== Whole-cell proteome of human SW480 colorectal cancer cells overexpressing POU5F1B or GFP (pooled SILAC mix) (1 to 243 of 8506) ==

SW480 is a human colorectal adenocarcinoma cell line. These cells carried a doxycycline-inducible lentiviral vector expressing either POU5F1B or GFP as a control. POU5F1B is a hominid-restricted retrogene related to the OCT4 transcription factor, but its protein sits mainly at membranes. The two lines were grown with medium or heavy isotope-labelled lysine and arginine, then mixed in equal numbers and lysed together, so this profile describes the combined population.

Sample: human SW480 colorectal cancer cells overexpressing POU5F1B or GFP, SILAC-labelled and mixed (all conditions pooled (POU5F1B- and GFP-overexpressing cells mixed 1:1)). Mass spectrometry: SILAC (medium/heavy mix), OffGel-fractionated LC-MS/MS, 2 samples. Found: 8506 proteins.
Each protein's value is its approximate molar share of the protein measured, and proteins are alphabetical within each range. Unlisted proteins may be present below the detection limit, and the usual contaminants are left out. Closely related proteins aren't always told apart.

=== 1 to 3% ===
Gene name	Accession	Description
H2BC13/H2BC14/H2BC15/…	Q99880	Histone H2B type 1-L
H4C1	P62805	Histone H4

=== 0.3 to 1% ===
Gene	Accession	Description
ACTN4	O43707	Alpha-actinin-4
ANXA2/ANXA2P2	P07355	Annexin A2
CFL1	P23528	Cofilin-1
EEF1A1/EEF1A1P5	P68104	Elongation factor 1-alpha 1
EIF5A/EIF5AL1	P63241	Eukaryotic translation initiation factor 5A-1
ENO1	P06733	Alpha-enolase
GAPDH	P04406	Glyceraldehyde-3-phosphate dehydrogenase
H1-4	P10412	Histone H1.4
H3-3A/H3-4/H3-5	P84243	Histone H3.3
HMGB1/HMGB1P1	P09429	High mobility group protein B1
HSP90AA1	Q76LV2	Heat shock protein HSP 90-alpha
HSPA8	P11142	Heat shock cognate 71 kDa protein
HSPD1	P10809	60 kDa heat shock protein, mitochondrial
KRT18	P05783	Keratin, type I cytoskeletal 18
KRT8	P05787	Keratin, type II cytoskeletal 8
LDHA	P00338	L-lactate dehydrogenase A chain
NPM1	P06748	Nucleophosmin
PFN1	P07737	Profilin-1
PPIA	P62937	Peptidyl-prolyl cis-trans isomerase A
RBP1	P09455	Retinol-binding protein 1
RPLP2	P05387	Large ribosomal subunit protein P2
S100A11	P31949	Protein S100-A11
TGM2	P21980	Protein-glutamine gamma-glutamyltransferase 2
TPI1	P60174	Triosephosphate isomerase
TUBA1C	Q9BQE3	Tubulin alpha-1C chain
TUBB2B	Q9BVA1	Tubulin beta-2B chain
YWHAE	P62258	14-3-3 protein epsilon

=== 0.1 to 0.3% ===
Gene	Accession	Protein
ACTN1	P12814	Alpha-actinin-1
AHCY	P23526	Adenosylhomocysteinase
ALDOA	P04075	Fructose-bisphosphate aldolase A
ANP32A	P39687	Acidic leucine-rich nuclear phosphoprotein 32 family member A
ARF5	P84085	ADP-ribosylation factor 5
ATP5F1B	P06576	ATP synthase F(1) complex subunit beta, mitochondrial
CCT3	P49368	T-complex protein 1 subunit gamma
CCT5	P48643	T-complex protein 1 subunit epsilon
CCT6A	P40227	T-complex protein 1 subunit zeta
CCT8	P50990	T-complex protein 1 subunit theta
CD9	P21926	CD9 antigen
CLIC1	O00299	Chloride intracellular channel protein 1
CNN2	Q99439	Calponin-2
CSE1L	P55060	Exportin-2
CTNNB1	P35222	Catenin beta-1
CYCS	P99999	Cytochrome c
DDX39B	Q13838	Spliceosome RNA helicase DDX39B
DDX5	P17844	Probable ATP-dependent RNA helicase DDX5
EEF1B2	P24534	Elongation factor 1-beta
EEF1G	P26641	Elongation factor 1-gamma
EEF2	P13639	Elongation factor 2
EIF4A1	P60842	Eukaryotic initiation factor 4A-I
EIF6	P56537	Eukaryotic translation initiation factor 6
ERH	P84090	Enhancer of rudimentary homolog
FKBP1A	P62942	Peptidyl-prolyl cis-trans isomerase FKBP1A
FLNA	P21333	Filamin-A
GDI2	P50395	Rab GDP dissociation inhibitor beta
GPI	P06744	Glucose-6-phosphate isomerase
GSTP1	P09211	Glutathione S-transferase P
H1-5	P16401	Histone H1.5
H2AC14/H2AC12/H2AJ/…	Q99878	Histone H2A type 1-J
H2AX/H2AC1	P16104	Histone H2AX
H3-7	Q5TEC6	Histone H3-7
HINT1	P49773	Adenosine 5'-monophosphoramidase HINT1
HMGB2	P26583	High mobility group protein B2
HNRNPA1/HNRNPA1L3	P09651	Heterogeneous nuclear ribonucleoprotein A1
HNRNPA2B1	P22626	Heterogeneous nuclear ribonucleoproteins A2/B1
HNRNPC	P07910	Heterogeneous nuclear ribonucleoproteins C1/C2
HNRNPH1	P31943	Heterogeneous nuclear ribonucleoprotein H
HNRNPK	P61978	Heterogeneous nuclear ribonucleoprotein K
HSD17B10	Q99714	3-hydroxyacyl-CoA dehydrogenase type-2
HSP90AB1	P08238	Heat shock protein HSP 90-beta
HSP90B1	P14625	Endoplasmin
HSPA1B/HSPA1A	P0DMV9	Heat shock 70 kDa protein 1B
HSPA5	P11021	Endoplasmic reticulum chaperone BiP
HSPA9	P38646	Stress-70 protein, mitochondrial
HSPB1	P04792	Heat shock protein beta-1
HSPE1	P61604	10 kDa heat shock protein, mitochondrial
HSPH1	Q92598	Heat shock protein 105 kDa
KPNB1	Q14974	Importin subunit beta-1
KRT19	P08727	Keratin, type I cytoskeletal 19
LDHB	P07195	L-lactate dehydrogenase B chain
LGALS1	P09382	Galectin-1
LGALS3	P17931	Galectin-3
MDH2	P40926	Malate dehydrogenase, mitochondrial
MSN	P26038	Moesin
MYL12A/MYL12B	P19105	Myosin regulatory light chain 12A
NACA/NACA4P	Q13765	Nascent polypeptide-associated complex subunit alpha
NCL	P19338	Nucleolin
NME2	P22392	Nucleoside diphosphate kinase B
NONO	Q15233	Non-POU domain-containing octamer-binding protein
NPC2	P61916	NPC intracellular cholesterol transporter 2
PCBP1	Q15365	Poly(rC)-binding protein 1
PCNA	P12004	Proliferating cell nuclear antigen
PDIA6	Q15084	Protein disulfide-isomerase A6
PEBP1	P30086	Phosphatidylethanolamine-binding protein 1
PGAM1	P18669	Phosphoglycerate mutase 1
PGK1	P00558	Phosphoglycerate kinase 1
PHB1	P35232	Prohibitin 1
PHB2	Q99623	Prohibitin-2
PKM	P14618	Pyruvate kinase PKM
PPIB	P23284	Peptidyl-prolyl cis-trans isomerase B
PPME1	Q9Y570	Protein phosphatase methylesterase 1
PRDX1	Q06830	Peroxiredoxin-1
PRDX2	P32119	Peroxiredoxin-2
PRDX6	P30041	Peroxiredoxin-6
PSAT1	Q9Y617	Phosphoserine aminotransferase
PSMA5	P28066	Proteasome subunit alpha type-5
PTBP1	P26599	Polypyrimidine tract-binding protein 1
PTGES3	Q15185	Prostaglandin E synthase 3
PTMA	P06454	Prothymosin alpha
PTMS	P20962	Parathymosin
RAB7A	P51149	Ras-related protein Rab-7a
RACK1	P63244	Small ribosomal subunit protein RACK1
RAN	P62826	GTP-binding nuclear protein Ran
RBBP7	Q16576	Histone-binding protein RBBP7
RPL10A	P62906	Large ribosomal subunit protein uL1
RPL11	P62913	Large ribosomal subunit protein uL5
RPL12	P30050	Large ribosomal subunit protein uL11
RPL14	P50914	Large ribosomal subunit protein eL14
RPL15	P61313	Large ribosomal subunit protein eL15
RPL17	P18621	Large ribosomal subunit protein uL22
RPL18	Q07020	Large ribosomal subunit protein eL18
RPL18A	Q02543	Large ribosomal subunit protein eL20
RPL22	P35268	Large ribosomal subunit protein eL22
RPL23	P62829	Large ribosomal subunit protein uL14
RPL23A	P62750	Large ribosomal subunit protein uL23
RPL24	P83731	Large ribosomal subunit protein eL24
RPL26/RPL26L1	P61254	Large ribosomal subunit protein uL24
RPL27	P61353	Large ribosomal subunit protein eL27
RPL27A	P46776	Large ribosomal subunit protein uL15
RPL28	P46779	Large ribosomal subunit protein eL28
RPL3	P39023	Large ribosomal subunit protein uL3
RPL30	P62888	Large ribosomal subunit protein eL30
RPL31	P62899	Large ribosomal subunit protein eL31
RPL32	P62910	Large ribosomal subunit protein eL32
RPL34	P49207	Large ribosomal subunit protein eL34
RPL36	Q9Y3U8	Large ribosomal subunit protein eL36
RPL38	P63173	Large ribosomal subunit protein eL38
RPL4	P36578	Large ribosomal subunit protein uL4
RPL5	P46777	Large ribosomal subunit protein uL18
RPL6	Q02878	Large ribosomal subunit protein eL6
RPL7	P18124	Large ribosomal subunit protein uL30
RPL7A	P62424	Large ribosomal subunit protein eL8
RPLP0	P05388	Large ribosomal subunit protein uL10
RPLP1	P05386	Large ribosomal subunit protein P1
RPS12	P25398	Small ribosomal subunit protein eS12
RPS13	P62277	Small ribosomal subunit protein uS15
RPS15A	P62244	Small ribosomal subunit protein uS8
RPS18	P62269	Small ribosomal subunit protein uS13
RPS2	P15880	Small ribosomal subunit protein uS5
RPS20	P60866	Small ribosomal subunit protein uS10
RPS25	P62851	Small ribosomal subunit protein eS25
RPS27	P42677	Small ribosomal subunit protein eS27
RPS27A/UBC	P62979	Ubiquitin-ribosomal protein eS31 fusion protein
RPS3	P23396	Small ribosomal subunit protein uS3
RPS3A	P61247	Small ribosomal subunit protein eS1
RPS4X/RPS4Y2	P62701	Small ribosomal subunit protein eS4, X isoform
RPS7	P62081	Small ribosomal subunit protein eS7
RPS8	P62241	Small ribosomal subunit protein eS8
RPS9	P46781	Small ribosomal subunit protein uS4
RPSA	P08865	Small ribosomal subunit protein uS2
S100A10	P60903	Protein S100-A10
S100A4	P26447	Protein S100-A4
S100A6	P06703	Protein S100-A6
SERPINH1	P50454	Serpin H1
SHMT2	P34897	Serine hydroxymethyltransferase, mitochondrial
SLC25A5	P05141	ADP/ATP translocase 2
SLC2A1	P11166	Solute carrier family 2, facilitated glucose transporter member 1
SNRPD2	P62316	Small nuclear ribonucleoprotein Sm D2
SNRPD3	P62318	Small nuclear ribonucleoprotein Sm D3
SOD1	P00441	Superoxide dismutase [Cu-Zn]
SRSF2	Q01130	Serine/arginine-rich splicing factor 2
SRSF3	P84103	Serine/arginine-rich splicing factor 3
STIP1	P31948	Stress-induced-phosphoprotein 1
SUMO2	P61956	Small ubiquitin-related modifier 2
TALDO1	P37837	Transaldolase
TKT	P29401	Transketolase
TRIM28	Q13263	Transcription intermediary factor 1-beta
TUBA4A	P68366	Tubulin alpha-4A chain
TUBB	P07437	Tubulin beta chain
TUBB4B	P68371	Tubulin beta-4B chain
TXN	P10599	Thioredoxin
VCP	P55072	Transitional endoplasmic reticulum ATPase
VDAC1	P21796	Non-selective voltage-gated ion channel VDAC1
VIM	P08670	Vimentin
XRCC6	P12956	X-ray repair cross-complementing protein 6
YWHAQ	P27348	14-3-3 protein theta
YWHAZ	P63104	14-3-3 protein zeta/delta

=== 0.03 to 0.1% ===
Gene name	Protein id	Protein name
ACTR2	P61160	Actin-related protein 2
ACTR3	P61158	Actin-related protein 3
ARHGDIA	P52565	Rho GDP-dissociation inhibitor 1
ATP1B3	P54709	Sodium/potassium-transporting ATPase subunit beta-3
BTF3	P20290	Transcription factor BTF3
CACYBP	Q9HB71	Calcyclin-binding protein
CCT2	P78371	T-complex protein 1 subunit beta
CCT7	Q99832	T-complex protein 1 subunit eta
CLTC	Q00610	Clathrin heavy chain 1
COTL1	Q14019	Coactosin-like protein
CS	O75390	Citrate synthase, mitochondrial
EIF2S3/EIF2S3B	P41091	Eukaryotic translation initiation factor 2 subunit 3
EIF3F	O00303	Eukaryotic translation initiation factor 3 subunit F
FABP5	Q01469	Fatty acid-binding protein 5
FKBP4	Q02790	Peptidyl-prolyl cis-trans isomerase FKBP4
FLNB	O75369	Filamin-B
HMGB3	O15347	High mobility group protein B3
HNRNPD	Q14103	Heterogeneous nuclear ribonucleoprotein D0
HNRNPM	P52272	Heterogeneous nuclear ribonucleoprotein M
HNRNPU	Q00839	Heterogeneous nuclear ribonucleoprotein U
HSPA4	P34932	Heat shock 70 kDa protein 4
IFITM3	Q01628	Interferon-induced transmembrane protein 3
MDH1	P40925	Malate dehydrogenase, cytoplasmic
MYH9	P35579	Myosin-9
P4HB	P07237	Protein disulfide-isomerase
PA2G4	Q9UQ80	Proliferation-associated protein 2G4
PABPC1	P11940	Polyadenylate-binding protein 1
PDIA3	P30101	Protein disulfide-isomerase A3
PSMA2	P25787	Proteasome subunit alpha type-2
PSMA3	P25788	Proteasome subunit alpha type-3
PSMA7	O14818	Proteasome subunit alpha type-7
PSMB3	P49720	Proteasome subunit beta type-3
RHOA	P61586	Transforming protein RhoA
RPL13	P26373	Large ribosomal subunit protein eL13
RPL13A/RPL13AP3	P40429	Large ribosomal subunit protein uL13
RPL21	P46778	Large ribosomal subunit protein eL21
RPL36AL	Q969Q0	Ribosomal protein eL42-like
RPL8	P62917	Large ribosomal subunit protein uL2
RPL9	P32969	Large ribosomal subunit protein uL6
RPS11	P62280	Small ribosomal subunit protein uS17
RPS19	P39019	Small ribosomal subunit protein eS19
RPS21	P63220	Small ribosomal subunit protein eS21
RPS24	P62847	Small ribosomal subunit protein eS24
SET	Q01105	Protein SET
SFN	P31947	14-3-3 protein sigma
SNRPD1	P62314	Small nuclear ribonucleoprotein Sm D1
SNRPG/SNRPGP15	P62308	Small nuclear ribonucleoprotein G
TCP1	P17987	T-complex protein 1 subunit alpha
TMSB10	P63313	Thymosin beta-10
UBE2I	P63279	SUMO-conjugating enzyme UBC9
UBE2L3/UBE2L5	P68036	Ubiquitin-conjugating enzyme E2 L3
UBE2N/UBE2NL	P61088	Ubiquitin-conjugating enzyme E2 N
UFM1	P61960	Ubiquitin-fold modifier 1
VDAC2	P45880	Non-selective voltage-gated ion channel VDAC2
YWHAB	P31946	14-3-3 protein beta/alpha

Histones, glycolytic enzymes (GAPDH, ENO1, TPI1, LDHA, PKM, PGK1) and many ribosomal proteins dominate the top of the list. Keratins 8, 18 and 19, the typical intermediate filaments of simple epithelia, rank high, which fits the intestinal epithelial origin of the line.